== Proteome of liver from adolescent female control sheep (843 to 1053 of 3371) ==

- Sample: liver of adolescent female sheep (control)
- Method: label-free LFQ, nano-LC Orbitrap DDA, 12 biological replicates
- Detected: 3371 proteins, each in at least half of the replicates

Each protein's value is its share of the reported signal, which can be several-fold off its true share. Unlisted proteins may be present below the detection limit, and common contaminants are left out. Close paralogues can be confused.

- RPN1, Dolichyl-diphosphooligosaccharide--protein glycosyltransferase subunit 1 from Bos taurus | 97 ppm
- TPT1, Translationally-controlled tumor protein from Bos taurus | 97 ppm
- LOC101110134, Uncharacterized protein from Ovis aries | 96 ppm
- W5Q937, Uncharacterized protein from Ovis aries | 96 ppm
- PGRMC2, Uncharacterized protein from Sus scrofa | 96 ppm
- GUSB, Beta-glucuronidase from Bos taurus | 96 ppm
- NADK, NAD kinase from Ovis aries | 96 ppm, found in 9 of 12
- ATP5ME, ATP synthase F(0) complex subunit e, mitochondrial from Bos taurus | 96 ppm
- TMEM205, Transmembrane protein 205 from Ovis aries | 96 ppm
- HNRNPA1, Heterogeneous nuclear ribonucleoprotein A1 from Bos taurus | 95 ppm
- LMAN1, LMAN1 protein from Bos taurus | 95 ppm, found in 11 of 12
- RPL24, Large ribosomal subunit protein eL24 from Bos taurus | 94 ppm
- NUCB1, Nucleobindin 1 from Ovis aries | 94 ppm
- MVK, Mevalonate kinase from Ovis aries | 94 ppm
- RPL9, Large ribosomal subunit protein uL6 from Bos taurus | 94 ppm
- LOC101113001, Cytochrome b-c1 complex subunit Rieske, mitochondrial from Ovis aries | 93 ppm
- SNX2, Sorting nexin-2 from Bos taurus | 93 ppm
- COL12A1, Collagen type XII alpha 1 chain from Ovis aries | 93 ppm
- AP2A1, AP-2 complex subunit alpha from Ovis aries | 93 ppm
- NDUFV2, NADH dehydrogenase [ubiquinone] flavoprotein 2, mitochondrial from Bos taurus | 92 ppm
- SDSL, Serine dehydratase like from Ovis aries | 92 ppm
- SEC24C, SEC24 homolog C, COPII coat complex component from Bos taurus | 92 ppm
- LRP1, LDL receptor related protein 1 from Ovis aries | 92 ppm
- RPL8, Large ribosomal subunit protein uL2 from Bos taurus | 92 ppm
- PPP2CA/PPP2CB, Serine/threonine-protein phosphatase 2A catalytic subunit alpha isoform from Bos taurus | 92 ppm
- GNE, Glucosamine (UDP-N-acetyl)-2-epimerase/N-acetylmannosamine kinase from Bos taurus | 91 ppm
- RPS15, Small ribosomal subunit protein uS19 from Bos taurus | 91 ppm
- MYH10, Myosin heavy chain 10 from Ovis aries | 91 ppm
- TAGLN, Transgelin from Equus caballus | 91 ppm
- HOXC13, Uncharacterized protein from Equus caballus | 91 ppm, found in 10 of 12
- DNAJA1, DnaJ homolog subfamily A member 1 from Bos taurus | 91 ppm
- HMGB1, High mobility group protein B1 from Bos taurus | 90 ppm
- HBB, Hemoglobin subunit beta from Sus scrofa | 90 ppm, found in 8 of 12
- ACO2, Aconitate hydratase, mitochondrial from Ovis aries | 90 ppm
- CD163, CD163 molecule from Ovis aries | 90 ppm
- CSE1L, Exportin-2 from Bos taurus | 90 ppm
- ATP5PB, ATP synthase peripheral stalk subunit b, mitochondrial from Bos taurus | 89 ppm
- COX6C, Cytochrome c oxidase subunit 6C from Bos taurus | 89 ppm
- War-076, Transmembrane protein C257L from African swine fever virus | 89 ppm, found in 9 of 12
- DES, Desmin from Bos taurus | 89 ppm
- RDX, Radixin from Equus caballus | 89 ppm
- DDX1, DEAD (Asp-Glu-Ala-Asp) box helicase 1 from Sus scrofa | 89 ppm
- SLC25A6 from Ovis aries | 89 ppm
- ANK3, Ankyrin 3 from Ovis aries | 89 ppm
- PSMC2, 26S proteasome regulatory subunit 7 from Bos taurus | 88 ppm
- RPL22, Large ribosomal subunit protein eL22 from Sus scrofa | 88 ppm
- ACSM2A, ACSM2A protein from Bos taurus | 88 ppm, found in 11 of 12
- RPL38, Large ribosomal subunit protein eL38 from Bos taurus | 88 ppm
- RPS10, Small ribosomal subunit protein eS10 from Bos taurus | 88 ppm
- ALDOA, Fructose-bisphosphate aldolase from Bos taurus | 88 ppm
- DHCR24, 24-dehydrocholesterol reductase from Ovis aries | 88 ppm
- W5NX41, Uncharacterized protein from Ovis aries | 88 ppm, found in 10 of 12
- ITGB1, Integrin beta-1 from Ovis aries | 88 ppm
- CDA, Cytidine deaminase from Sus scrofa | 87 ppm
- MYH9, Myosin heavy chain 9 from Ovis aries | 87 ppm
- CMAS, Cytidine monophosphate N-acetylneuraminic acid synthetase from Sus scrofa | 87 ppm
- MCCC2, Methylcrotonoyl-CoA carboxylase 2 from Bos taurus | 87 ppm
- GRN, Granulin precursor from Ovis aries | 87 ppm, found in 11 of 12
- LOC100146977, UDP-glucuronosyltransferase from Equus caballus | 87 ppm
- UGGT1, UDP-glucose glycoprotein glucosyltransferase 1 from Ovis aries | 86 ppm
- SEC22B, SEC22 homolog B, vesicle trafficking protein (gene/pseudogene) from Bos taurus | 86 ppm
- ACAA1, Acetyl-CoA acyltransferase 1 from Bos taurus | 85 ppm
- HNRPD, Heterogeneous nuclear ribonucleoprotein D from Bos taurus | 85 ppm
- IMMT, MICOS complex subunit MIC60 from Ovis aries | 84 ppm
- NDUFS2, NADH dehydrogenase [ubiquinone] iron-sulfur protein 2, mitochondrial from Bos taurus | 84 ppm
- NPEPPS, Aminopeptidase from Ovis aries | 84 ppm
- W5Q0X5, Uncharacterized protein from Ovis aries | 84 ppm
- SEPTIN7, Septin-7 from Bos taurus | 84 ppm
- CFDP2, Craniofacial development protein 2 from Bos taurus | 84 ppm
- RPS24, Small ribosomal subunit protein eS24 from Bos taurus | 84 ppm
- BCAP31, B-cell receptor-associated protein 31 from Bos taurus | 83 ppm
- PSMD11, 26S proteasome non-ATPase regulatory subunit 11 from Bos taurus | 83 ppm
- LPP, LIM domain containing preferred translocation partner in lipoma from Bos taurus | 83 ppm
- A1CF, APOBEC1 complementation factor from Bos taurus | 83 ppm
- UROC1, Urocanate hydratase 1 from Ovis aries | 82 ppm
- PSMB3, Proteasome subunit beta type-3 from Bos taurus | 81 ppm
- RPL11, Large ribosomal subunit protein uL5 from Bos taurus | 81 ppm
- H2AZ2/H2AZ1, Histone H2A.V from Ovis aries | 81 ppm
- UFL1, UFM1 specific ligase 1 from Ovis aries | 81 ppm
- PYGL, Alpha-1,4 glucan phosphorylase from Sus scrofa | 81 ppm
- HIST2H3PS2, Histone H3.2 from Bos taurus | 81 ppm
- LOC100524873, Cytochrome b-c1 complex subunit 6 from Sus scrofa | 81 ppm
- SARDH, Sarcosine dehydrogenase from Ovis aries | 80 ppm
- UAP1, UDP-N-acteylglucosamine pyrophosphorylase 1 from Bos taurus | 80 ppm
- DDC, Dopa decarboxylase from Ovis aries | 80 ppm
- ITIH2, Inter-alpha-trypsin inhibitor heavy chain 2 from Ovis aries | 80 ppm
- PSMC4, 26S proteasome regulatory subunit 6B from Bos taurus | 79 ppm
- RAB1A, Ras-related protein Rab-1A from Sus scrofa | 79 ppm
- SERPINH1, Serpin H1 from Bos taurus | 79 ppm
- PACSIN3, Protein kinase C and casein kinase substrate in neurons 3 from Ovis aries | 79 ppm
- SHMT2, Serine hydroxymethyltransferase 2 from Sus scrofa | 79 ppm
- AMT, Aminomethyltransferase from Ovis aries | 79 ppm
- ARPC4, Actin-related protein 2/3 complex subunit 4 from Bos taurus | 79 ppm
- PPP1CB, Serine/threonine-protein phosphatase PP1-beta catalytic subunit from Bos taurus | 78 ppm
- PSMC3, Proteasome 26S subunit, ATPase 3 from Equus caballus | 78 ppm
- CTNND1, Catenin delta 1 from Ovis aries | 78 ppm
- MANF, Mesencephalic astrocyte-derived neurotrophic factor from Bos taurus | 78 ppm
- NDUFA8, NADH dehydrogenase [ubiquinone] 1 alpha subcomplex subunit 8 from Ovis aries | 77 ppm
- PCBP2, Uncharacterized protein from Sus scrofa | 77 ppm
- ACO1, Cytoplasmic aconitate hydratase from Bos taurus | 77 ppm
- LOC101107056, Uncharacterized protein from Ovis aries | 77 ppm
- NAGA, N-acetylgalactosaminidase alpha from Ovis aries | 77 ppm
- NQO2, N-ribosyldihydronicotinamide:quinone reductase 2 from Ovis aries | 77 ppm
- GPHN, Uncharacterized protein from Sus scrofa | 77 ppm
- SDHC, Succinate dehydrogenase cytochrome b560 subunit, mitochondrial from Bos taurus | 77 ppm
- DDX17, DEAD-box helicase 17 from Sus scrofa | 77 ppm
- PSAP, Prosaposin from Ovis aries | 76 ppm
- CTNNB1, Catenin beta-1 from Bos taurus | 76 ppm
- RPL14, Large ribosomal subunit protein eL14 from Bos taurus | 76 ppm
- LASP1, LIM and SH3 domain protein 1 from Bos taurus | 76 ppm
- MECR, Mitochondrial trans-2-enoyl-CoA reductase from Ovis aries | 76 ppm
- PRODH2, Hydroxyproline dehydrogenase from Bos taurus | 76 ppm
- NDUFB10, NADH dehydrogenase [ubiquinone] 1 beta subcomplex subunit 10 from Bos taurus | 76 ppm
- DDX31, RNA helicase from Ovis aries | 76 ppm
- QPRT, Nicotinate-nucleotide pyrophosphorylase [carboxylating] from Bos taurus | 76 ppm
- PSMD3, 26S proteasome non-ATPase regulatory subunit 3 from Bos taurus | 76 ppm
- TIMM13, Translocase of inner mitochondrial membrane 13 from Equus caballus | 76 ppm
- ANXA4, Annexin A4 from Bos taurus | 76 ppm
- FERMT2, Fermitin family member 2 from Bos taurus | 75 ppm
- LOC101117129, Uncharacterized protein from Ovis aries | 75 ppm
- TTC36, Tetratricopeptide repeat protein 36 from Bos taurus | 75 ppm
- RPS20, Small ribosomal subunit protein uS10 from Bos taurus | 75 ppm
- A1BG, Alpha-1-B glycoprotein from Ovis aries | 75 ppm
- AP2A2, AP-2 complex subunit alpha-2 from Bos taurus | 74 ppm
- LOC101117657, Methyltransferase like 7A from Bos taurus | 74 ppm
- PDHB, Uncharacterized protein from Ovis aries | 74 ppm
- RPS5, Small ribosomal subunit protein uS7 from Bos taurus | 74 ppm
- SLC26A8, Testis anion transporter 1 from Ovis aries | 74 ppm, found in 8 of 12
- W5NXP6, Uncharacterized protein from Ovis aries | 74 ppm
- RPL18A, Large ribosomal subunit protein eL20 from Bos taurus | 74 ppm
- KRT19, Keratin, type I cytoskeletal 19 from Bos taurus | 73 ppm
- NDUFA12, NADH dehydrogenase [ubiquinone] 1 alpha subcomplex subunit 12 from Bos taurus | 73 ppm
- PSMD12, 26S proteasome non-ATPase regulatory subunit 12 from Bos taurus | 73 ppm
- PSMB2, Proteasome subunit beta type-2 from Bos taurus | 72 ppm
- LOC105608805, Uncharacterized protein from Ovis aries | 72 ppm
- ERO1A, Endoplasmic reticulum oxidoreductase 1 alpha from Ovis aries | 71 ppm
- FKBP11, Peptidyl-prolyl cis-trans isomerase FKBP11 from Bos taurus | 71 ppm
- PPA1, Pyrophosphatase (inorganic) 1 from Ovis aries | 71 ppm
- PRDX3, Peroxiredoxin 3 from Equus caballus | 71 ppm
- GSR, Uncharacterized protein from Bos taurus | 71 ppm
- SIRT3, NAD-dependent protein deacetylase from Ovis aries | 71 ppm
- RPS17, Small ribosomal subunit protein eS17 from Bos taurus | 70 ppm
- FARSB, FARSB protein from Bos taurus | 70 ppm
- COLGALT1, Collagen beta(1-O)galactosyltransferase 1 from Ovis aries | 70 ppm
- IAH1, Isoamyl acetate-hydrolyzing esterase 1 homolog from Bos taurus | 70 ppm
- RPS9, Small ribosomal subunit protein uS4 from Bos taurus | 69 ppm
- MAP4, Microtubule-associated protein from Ovis aries | 69 ppm
- TECR, Very-long-chain enoyl-CoA reductase from Bos taurus | 69 ppm
- CYP51A1, Cytochrome P450 family 51 subfamily A member 1 from Ovis aries | 69 ppm
- TPM2, Tropomyosin 2 from Equus caballus | 69 ppm
- SEPTIN2, Septin-2 from Bos taurus | 69 ppm
- COL6A3, Collagen type VI alpha 3 chain from Bos taurus | 68 ppm
- LOC101119087, Uncharacterized protein from Ovis aries | 68 ppm
- LOC283398, Succinate-CoA ligase subunit beta from Bos taurus | 68 ppm
- STBD1, Starch binding domain 1 from Ovis aries | 68 ppm
- SLC4A1, Anion exchange protein from Ovis aries | 67 ppm
- YWHAQ, 14-3-3 protein theta from Bos taurus | 67 ppm
- UROD, Uroporphyrinogen decarboxylase from Ovis aries | 67 ppm
- RTCB, RNA-splicing ligase RtcB homolog from Bos taurus | 67 ppm
- RFK, Riboflavin kinase from Ovis aries | 67 ppm, found in 10 of 12
- PC, Pyruvate carboxylase from Ovis aries | 67 ppm
- GLOD4, Glyoxalase domain containing 4 from Bos taurus | 67 ppm
- HSD17B6, Hydroxysteroid 17-beta dehydrogenase 6 from Equus caballus | 66 ppm
- DHTKD1, Dehydrogenase E1 and transketolase domain containing 1 from Ovis aries | 66 ppm
- AKR1A1, Aldo-keto reductase family 1 member A1 from Bos taurus | 66 ppm, found in 9 of 12
- ADHFE1, Alcohol dehydrogenase, iron containing 1 from Ovis aries | 66 ppm
- GLRX, Glutaredoxin-1 from Bos taurus | 65 ppm
- SEC13, SEC13 homolog, nuclear pore and COPII coat complex component from Ovis aries | 65 ppm
- ARHGDIB, Rho GDP-dissociation inhibitor 2 from Bos taurus | 65 ppm
- TPP2, Tripeptidyl peptidase 2 from Ovis aries | 65 ppm
- ACAA2, 3-ketoacyl-CoA thiolase, mitochondrial from Bos taurus | 65 ppm, found in 9 of 12
- AOC3, Amine oxidase from Bos taurus | 65 ppm
- RPL27A, Large ribosomal subunit protein uL15 from Bos taurus | 64 ppm
- TNC, Tenascin C from Ovis aries | 64 ppm
- ILK, Scaffold protein ILK from Bos taurus | 64 ppm
- SFPQ, Splicing factor proline and glutamine rich from Bos taurus | 64 ppm
- TGFBI, Transforming growth factor beta induced from Ovis aries | 64 ppm
- GNPDA1, Glucosamine-6-phosphate isomerase from Ovis aries | 64 ppm
- TPM4, Tropomyosin alpha-4 chain from Sus scrofa | 64 ppm
- RPS6, Small ribosomal subunit protein eS6 from Bos taurus | 64 ppm
- XYLB, Xylulose kinase from Bos taurus | 64 ppm
- CTSA, Lysosomal protective protein from Bos taurus | 64 ppm
- PCCA, PCCA protein from Bos taurus | 64 ppm, found in 8 of 12
- ARL6IP1, ADP ribosylation factor like GTPase 6 interacting protein 1 from Bos taurus | 63 ppm
- ALDH7A1, Aldehyde dehydrogenase 7 family member A1 from Equus caballus | 63 ppm
- RETSAT, Retinol saturase from Ovis aries | 63 ppm
- CLYBL, Citrate lyase beta like from Ovis aries | 63 ppm
- UBE2N, Ubiquitin-conjugating enzyme E2 N from Bos taurus | 63 ppm
- HSD17B12, Hydroxysteroid 17-beta dehydrogenase 12 from Ovis aries | 63 ppm
- ACSM3, Acyl-CoA synthetase medium chain family member 3 from Sus scrofa | 63 ppm
- W5PFF9, Uncharacterized protein from Ovis aries | 63 ppm
- LOC396685, Serpin domain-containing protein from Sus scrofa | 63 ppm
- LOC101119509, Uncharacterized protein from Ovis aries | 63 ppm
- ANXA7, Annexin from Ovis aries | 63 ppm
- PLBD1, Phospholipase B-like from Ovis aries | 63 ppm
- CARKD, ATP-dependent (S)-NAD(P)H-hydrate dehydratase from Ovis aries | 63 ppm
- LAP3, Cytosol aminopeptidase from Sus scrofa | 63 ppm
- ND3, NADH-ubiquinone oxidoreductase chain 3 from Sus scrofa | 63 ppm, found in 11 of 12
- ASAH1, N-acylsphingosine amidohydrolase 1 from Ovis aries | 63 ppm
- G6PC, Glucose-6-phosphatase from Ovis aries | 62 ppm
- DCXR, L-xylulose reductase from Bos taurus | 62 ppm, found in 11 of 12
- Q3LRQ1, Vitronectin from Capra hircus | 62 ppm
- RAD23B, UV excision repair protein RAD23 homolog B from Bos taurus | 62 ppm
- HSD3B7, 3 beta-hydroxy-delta 5-C27-steroid oxidoreductase from Bos taurus | 62 ppm
- W5PCR3, Uncharacterized protein from Ovis aries | 62 ppm
- PSMA6, Proteasome subunit alpha type-6 from Bos taurus | 62 ppm
- CSTB, Cystatin-B from Ovis aries | 61 ppm
- ACP6, Acid phosphatase 6, lysophosphatidic from Ovis aries | 61 ppm
- GNB1, G protein subunit beta 1 from Ovis aries | 61 ppm
- PON2, Uncharacterized protein from Ovis aries | 61 ppm
- ABCA6, ATP binding cassette subfamily A member 6 from Ovis aries | 61 ppm